Chlamydomonas reinhardtii AAT1 – Alanine aminotransferase

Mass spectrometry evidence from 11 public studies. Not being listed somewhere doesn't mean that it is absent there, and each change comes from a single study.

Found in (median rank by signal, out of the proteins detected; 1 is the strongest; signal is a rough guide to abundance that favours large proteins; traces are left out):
cultured cells	rank 280 of 1900 (10 studies, middle half 200 to 350)

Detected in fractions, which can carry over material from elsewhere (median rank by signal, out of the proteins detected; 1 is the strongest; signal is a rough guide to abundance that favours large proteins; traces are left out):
cultured cells, mitochondria	rank 37 of 600 (1 study)
cultured cells, thylakoid membranes	rank 200 of 1300 (1 study)